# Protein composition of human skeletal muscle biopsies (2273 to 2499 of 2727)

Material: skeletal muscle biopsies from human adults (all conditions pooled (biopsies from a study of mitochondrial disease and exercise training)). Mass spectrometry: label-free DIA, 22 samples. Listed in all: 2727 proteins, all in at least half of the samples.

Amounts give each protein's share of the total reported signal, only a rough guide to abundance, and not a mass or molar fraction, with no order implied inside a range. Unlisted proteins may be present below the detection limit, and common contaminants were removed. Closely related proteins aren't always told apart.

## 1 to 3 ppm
* AAMP – Angio-associated migratory cell protein [Q13685]
* ABCF2 – ATP-binding cassette sub-family F member 2 [Q9UG63]
* ABRAXAS2 – BRISC complex subunit Abraxas 2 [Q15018]
* ACBD3 – Golgi resident protein GCP60 [Q9H3P7]
* AFM – Afamin [P43652]
* AMPD3 – AMP deaminase 3 [Q01432]
* ARHGEF10L – Rho guanine nucleotide exchange factor 10-like protein [Q9HCE6]
* ARHGEF6 – Rho guanine nucleotide exchange factor 6 [Q15052]
* ARIH2 – E3 ubiquitin-protein ligase ARIH2 [O95376]
* ATE1 – Arginyl-tRNA--protein transferase 1 [O95260]
* BABAM2 – BRISC and BRCA1-A complex member 2 [Q9NXR7]
* BAX – Apoptosis regulator BAX [Q07812]
* BPNT1 – 3'(2'),5'-bisphosphate nucleotidase 1 [O95861]
* BZW1 – eIF5-mimic protein 2 [Q7L1Q6]
* C12orf57 – Protein C10 [Q99622]
* CAVIN3 – Caveolae-associated protein 3 [Q969G5]
* CCDC127 – Coiled-coil domain-containing protein 127 [Q96BQ5]
* CCDC43 – Coiled-coil domain-containing protein 43 [Q96MW1]
* CCDC9B – Coiled-coil domain-containing protein 9B [Q6ZUT6]
* CFHR1 – Complement factor H-related protein 1 [Q03591]
* CHID1 – Chitinase domain-containing protein 1 [Q9BWS9]
* CHMP6 – Charged multivesicular body protein 6 [Q96FZ7]
* CIAO1 – Probable cytosolic iron-sulfur protein assembly protein CIAO1 [O76071]
* CIAO2A – Cytosolic iron-sulfur assembly component 2A [Q9H5X1]
* CILP – Cartilage intermediate layer protein 1 [O75339]
* CNN1 – Calponin-1 [P51911]
* COPG1 – Coatomer subunit gamma-1 [Q9Y678]
* CTNNB1 – Catenin beta-1 [P35222]
* CTNND1 – Catenin delta-1 [O60716]
* DCAF11 – DDB1- and CUL4-associated factor 11 [Q8TEB1]
* DFFA – DNA fragmentation factor subunit alpha [O00273]
* DIAPH1 – Protein diaphanous homolog 1 [O60610]
* DMTN – Dematin [Q08495]
* DNAAF5 – Dynein axonemal assembly factor 5 [Q86Y56]
* DNAJA1 – DnaJ homolog subfamily A member 1 [P31689]
* DTD1 – D-aminoacyl-tRNA deacylase 1 [Q8TEA8]
* DUSP23 – Dual specificity protein phosphatase 23 [Q9BVJ7]
* EEF2K – Eukaryotic elongation factor 2 kinase [O00418]
* EFEMP1 – EGF-containing fibulin-like extracellular matrix protein 1 [Q12805]
* EFL1 – Elongation factor-like GTPase 1 [Q7Z2Z2]
* EFTUD2 – 116 kDa U5 small nuclear ribonucleoprotein component [Q15029]
* EIF2AK2 – Interferon-induced, double-stranded RNA-activated protein kinase [P19525]
* EIF2B2 – Translation initiation factor eIF2B subunit beta [P49770]
* EIF3H – Eukaryotic translation initiation factor 3 subunit H [O15372]
* EPB42 – Protein 4.2 [P16452]
* FBLN1 – Fibulin-1 [P23142]
* FDXR – NADPH:adrenodoxin oxidoreductase, mitochondrial [P22570]
* FMC1 – Protein FMC1 homolog [Q96HJ9]
* FNTB – Protein farnesyltransferase subunit beta [P49356]
* GCLM – Glutamate--cysteine ligase regulatory subunit [P48507]
* GFER – FAD-linked sulfhydryl oxidase ALR [P55789]
* GGPS1 – Geranylgeranyl pyrophosphate synthase [O95749]
* GLIPR2 – Golgi-associated plant pathogenesis-related protein 1 [Q9H4G4]
* GMPPB – Mannose-1-phosphate guanylyltransferase catalytic subunit beta [Q9Y5P6]
* GPT2 – Alanine aminotransferase 2 [Q8TD30]
* GSK3B – Glycogen synthase kinase-3 beta [P49841]
* HACD1 – Very-long-chain (3R)-3-hydroxyacyl-CoA dehydratase 1 [B0YJ81]
* HARS2 – Histidine--tRNA ligase, mitochondrial [P49590]
* HLA-DPA1 – HLA class II histocompatibility antigen, DP alpha 1 chain [P20036]
* IGFBP5 – Insulin-like growth factor-binding protein 5 [P24593]
* IGFBP7 – Insulin-like growth factor-binding protein 7 [Q16270]
* IGHV3OR16-12 – Immunoglobulin heavy variable 3/OR16-12 (non-functional) [A0A075B7B8]
* ILVBL – 2-hydroxyacyl-CoA lyase 2 [A1L0T0]
* INPP4B – Inositol polyphosphate 4-phosphatase type II [O15327]
* INPPL1 – Phosphatidylinositol 3,4,5-trisphosphate 5-phosphatase 2 [O15357]
* ITGA6 – Integrin alpha-6 [P23229]
* KHSRP – Far upstream element-binding protein 2 [Q92945]
* KIF1C – Kinesin-like protein KIF1C [O43896]
* LAGE3 – EKC/KEOPS complex subunit LAGE3 [Q14657]
* LCP1 – Plastin-2 [P13796]
* LIN7C – Protein lin-7 homolog C [Q9NUP9]
* LPIN1 – Phosphatidate phosphatase LPIN1 [Q14693]
* LRRC14B – Leucine-rich repeat-containing protein 14B [A6NHZ5]
* LRRC59 – Leucine-rich repeat-containing protein 59 [Q96AG4]
* LSM2 – U6 snRNA-associated Sm-like protein LSm2 [Q9Y333]
* MAP7D1 – MAP7 domain-containing protein 1 [Q3KQU3]
* MAPDA – N6-Methyl-AMP deaminase [Q6DHV7]
* MFN1 – Mitofusin-1 [Q8IWA4]
* MIA3 – Transport and Golgi organization protein 1 homolog [Q5JRA6]
* MOB1A – MOB kinase activator 1A [Q9H8S9]
* MOGS – Mannosyl-oligosaccharide glucosidase [Q13724]
* MPP1 – 55 kDa erythrocyte membrane protein [Q00013]
* MRPL1 – Large ribosomal subunit protein uL1m [Q9BYD6]
* MRPL11 – Large ribosomal subunit protein uL11m [Q9Y3B7]
* MRPL28 – Large ribosomal subunit protein bL28m [Q13084]
* MRPL45 – Large ribosomal subunit protein mL45 [Q9BRJ2]
* MRPL9 – Large ribosomal subunit protein bL9m [Q9BYD2]
* MRPS10 – Small ribosomal subunit protein uS10m [P82664]
* MRPS11 – Small ribosomal subunit protein uS11m [P82912]
* MRPS14 – Small ribosomal subunit protein uS14m [O60783]
* MTOR – Serine/threonine-protein kinase mTOR [P42345]
* MTRR – Methionine synthase reductase [Q9UBK8]
* MYLK – Isoform of Q15746, Myosin light chain kinase [A0A8J9G5A3]
* MYO18B – Unconventional myosin-XVIIIb [Q8IUG5]
* NARS2 – Asparaginyl-tRNA synthetase [Q96I59]
* NCKAP1 – Nck-associated protein 1 [Q9Y2A7]
* NHERF2 – Na(+)/H(+) exchange regulatory cofactor NHE-RF2 [Q15599]
* NMNAT3 – Nicotinamide/nicotinic acid mononucleotide adenylyltransferase 3 [Q96T66]
* NRP1 – Neuropilin-1 [O14786]
* NUDCD3 – NudC domain-containing protein 3 [Q8IVD9]
* NUDT19 – Acyl-coenzyme A diphosphatase NUDT19 [A8MXV4]
* NUDT21 – Cleavage and polyadenylation specificity factor subunit 5 [O43809]
* NUDT9 – ADP-ribose pyrophosphatase, mitochondrial [Q9BW91]
* NUP153 – Nuclear pore complex protein Nup153 [P49790]
* NUP155 – Nuclear pore complex protein Nup155 [O75694]
* NUP62 – Nuclear pore glycoprotein p62 [P37198]
* OSGEP – tRNA N6-adenosine threonylcarbamoyltransferase [Q9NPF4]
* PAK1 – Serine/threonine-protein kinase PAK 1 [Q13153]
* PCNA – Proliferating cell nuclear antigen [P12004]
* PCTP – Phosphatidylcholine transfer protein [Q9UKL6]
* PDIA4 – Protein disulfide-isomerase A4 [P13667]
* PEX19 – Peroxisomal biogenesis factor 19 [P40855]
* PLA2G4C – Cytosolic phospholipase A2 gamma [Q9UP65]
* PM20D2 – Xaa-Arg dipeptidase [Q8IYS1]
* PMM2 – Phosphomannomutase 2 [O15305]
* PNPLA6 – Patatin-like phospholipase domain-containing protein 6 [Q8IY17]
* PPP1CA – Serine/threonine-protein phosphatase PP1-alpha catalytic subunit [P62136]
* PPP2R5E – Serine/threonine-protein phosphatase 2A 56 kDa regulatory subunit epsilon isoform [Q16537]
* PPP6R2 – Serine/threonine-protein phosphatase 6 regulatory subunit 2 [O75170]
* PRKN – E3 ubiquitin-protein ligase parkin [O60260]
* PRPF8 – Pre-mRNA-processing-splicing factor 8 [Q6P2Q9]
* PRUNE1 – Exopolyphosphatase PRUNE1 [Q86TP1]
* PTER – N-acetyltaurine hydrolase [Q96BW5]
* RANGAP1 – Ran GTPase-activating protein 1 [P46060]
* RBM14 – RNA-binding protein 14 [Q96PK6]
* RGN – Regucalcin [Q15493]
* RO60 – RNA-binding protein RO60 [P10155]
* RPRD1B – Regulation of nuclear pre-mRNA domain-containing protein 1B [Q9NQG5]
* RRAGB/RRAGA – Ras-related GTP-binding protein B [Q5VZM2]
* RUFY1 – RUN and FYVE domain-containing protein 1 [Q96T51]
* RWDD4 – RWD domain-containing protein 4 [Q6NW29]
* SEC11A – Signal peptidase complex catalytic subunit SEC11A [P67812]
* SEH1L – Nucleoporin SEH1 [Q96EE3]
* SERPINA6 – Corticosteroid-binding globulin [P08185]
* SETD3 – Actin-histidine N-methyltransferase [Q86TU7]
* SLC1A4 – Neutral amino acid transporter A [P43007]
* SLC2A5 – Solute carrier family 2, facilitated glucose transporter member 5 [P22732]
* SMYD2 – N-lysine methyltransferase SMYD2 [Q9NRG4]
* SNRNP70 – U1 small nuclear ribonucleoprotein 70 kDa [P08621]
* SNRPB2 – U2 small nuclear ribonucleoprotein B'' [P08579]
* SNX5 – Sorting nexin-5 [Q9Y5X3]
* SNX6 – Sorting nexin-6 [Q9UNH7]
* SNX9 – Sorting nexin-9 [Q9Y5X1]
* SRP72 – Signal recognition particle subunit SRP72 [O76094]
* SRPK3 – SRSF protein kinase 3 [Q9UPE1]
* SSR4 – Translocon-associated protein subunit delta [P51571]
* STARD7 – StAR-related lipid transfer protein 7, mitochondrial [Q9NQZ5]
* STEAP4 – Metalloreductase STEAP4 [Q687X5]
* SYNE2 – Nesprin-2 [Q8WXH0]
* SZRD1 – SUZ RNA-binding domain-containing [Q7Z422]
* TAPBP – Tapasin [O15533]
* TAPT1 – Transmembrane anterior posterior transformation protein 1 homolog [Q6NXT6]
* TARS3 – Threonine--tRNA ligase 2, cytoplasmic [A2RTX5]
* TCEA3 – Transcription elongation factor A protein 3 [O75764]
* TEX264 – Testis-expressed protein 264 [Q9Y6I9]
* TMCO1 – Calcium load-activated calcium channel [Q9UM00]
* TMEM245 – Transmembrane protein 245 [Q9H330]
* TMUB1 – Transmembrane and ubiquitin-like domain-containing protein 1 [Q9BVT8]
* TOMM40 – Mitochondrial import receptor subunit TOM40 homolog [O96008]
* TOR1AIP1 – Torsin-1A-interacting protein 1 [Q5JTV8]
* TRIAP1 – TP53-regulated inhibitor of apoptosis 1 [O43715]
* TRIM55 – Tripartite motif-containing protein 55 [Q9BYV6]
* TXNIP – Thioredoxin-interacting protein [Q9H3M7]
* TYMP – Thymidine phosphorylase [P19971]
* UBAP2 – Ubiquitin-associated protein 2 [Q5T6F2]
* VPS26A – Vacuolar protein sorting-associated protein 26A [O75436]
* VPS29 – Vacuolar protein sorting-associated protein 29 [Q9UBQ0]
* VPS37A – Vacuolar protein sorting-associated protein 37A [Q8NEZ2]
* WARS2 – Tryptophan--tRNA ligase, mitochondrial [Q9UGM6]
* WDR37 – Isoform of Q9Y2I8, WD repeat-containing protein 37 [A0A3B3IT47]
* WDR44 – WD repeat-containing protein 44 [Q5JSH3]
* YKT6 – Synaptobrevin homolog YKT6 [O15498]
* ZC3H15 – Zinc finger CCCH domain-containing protein 15 [Q8WU90]
* ZMPSTE24 – CAAX prenyl protease 1 homolog [O75844]
* ZNF207 – BUB3-interacting and GLEBS motif-containing protein ZNF207 [O43670]
* ZYG11B – Protein zyg-11 homolog B [Q9C0D3]

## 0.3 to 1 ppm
* ABHD5 – 1-acylglycerol-3-phosphate O-acyltransferase ABHD5 [Q8WTS1]
* ALDH1L2 – Mitochondrial 10-formyltetrahydrofolate dehydrogenase [Q3SY69]
* ARAF – Serine/threonine-protein kinase A-Raf [P10398]
* ARFGAP2 – ADP-ribosylation factor GTPase-activating protein 2 [Q8N6H7]
* ARPC1A – Actin-related protein 2/3 complex subunit 1A [Q92747]
* BCO2 – Carotenoid-cleaving dioxygenase, mitochondrial [Q9BYV7]
* CAPN7 – Calpain-7 [Q9Y6W3]
* CBR3 – Carbonyl reductase [NADPH] 3 [O75828]
* CCDC25 – Coiled-coil domain-containing protein 25 [Q86WR0]
* CRADD – Death domain-containing protein CRADD [P78560]
* CYP27A1 – Sterol 26-hydroxylase, mitochondrial [Q02318]
* DBN1 – Drebrin [Q16643]
* DNAJB11 – DnaJ homolog subfamily B member 11 [Q9UBS4]
* EIF2A – Eukaryotic translation initiation factor 2A [Q9BY44]
* FUBP3 – Far upstream element-binding protein 3 [Q96I24]
* GLG1 – Golgi apparatus protein 1 [Q92896]
* GUF1 – Translation factor GUF1, mitochondrial [Q8N442]
* IGHV3-49 – Immunoglobulin heavy variable 3-49 [A0A0A0MS15]
* IGLV3-25 – Immunoglobulin lambda variable 3-25 [P01717]
* JUP – Junction plakoglobin [P14923]
* LMOD1 – Leiomodin-1 [P29536]
* LNPEP – Leucyl-cystinyl aminopeptidase [Q9UIQ6]
* LRRC40 – Leucine-rich repeat-containing protein 40 [Q9H9A6]
* LYPLAL1 – Lysophospholipase-like protein 1 [Q5VWZ2]
* MMAA – Methylmalonic aciduria type A protein, mitochondrial [Q8IVH4]
* MRPL15 – Large ribosomal subunit protein uL15m [Q9P015]
* MRPS2 – Small ribosomal subunit protein uS2m [Q9Y399]
* MRPS34 – Small ribosomal subunit protein mS34 [P82930]
* MRPS5 – Small ribosomal subunit protein uS5m [P82675]
* NADK2 – NAD kinase 2, mitochondrial [Q4G0N4]
* NCK2 – Cytoplasmic protein NCK2 [O43639]
* NT5C2 – Cytosolic purine 5'-nucleotidase [P49902]
* OTUD4 – OTU domain-containing protein 4 [Q01804]
* PLXDC2 – Plexin domain-containing protein 2 [Q6UX71]
* PPCS – Phosphopantothenate--cysteine ligase [Q9HAB8]
* PPP1R12A – Isoform of O14974, Protein phosphatase 1 regulatory subunit 12A [A0A3B3ISH4]
* PPP2R5D – Serine/threonine-protein phosphatase 2A 56 kDa regulatory subunit delta isoform [Q14738]
* PPP6R3 – Serine/threonine-protein phosphatase 6 regulatory subunit 3 [Q5H9R7]
* PXN – Isoform of P49023, Paxillin [A0A1B0GTU4]
* RAP1B – Ras-related protein Rap-1b [P61224]
* RBBP4 – Histone-binding protein RBBP4 [Q09028]
* RNF181 – E3 ubiquitin-protein ligase RNF181 [Q9P0P0]
* SAE1 – SUMO-activating enzyme subunit 1 [Q9UBE0]
* SEMA3C – Semaphorin-3C [Q99985]
* SEPTIN9 – Septin-9 [Q9UHD8]
* SLC66A2 – Solute carrier family 66 member 2 [Q8N2U9]
* SMDT1 – Essential MCU regulator, mitochondrial [Q9H4I9]
* SNRPN – Small nuclear ribonucleoprotein-associated protein N [P63162]
* STYXL2 – Serine/threonine/tyrosine-interacting-like protein 2 [Q5VZP5]
* TANGO2 – Transport and Golgi organization protein 2 homolog [Q6ICL3]
* UBQLN2 – Ubiquilin-2 [Q9UHD9]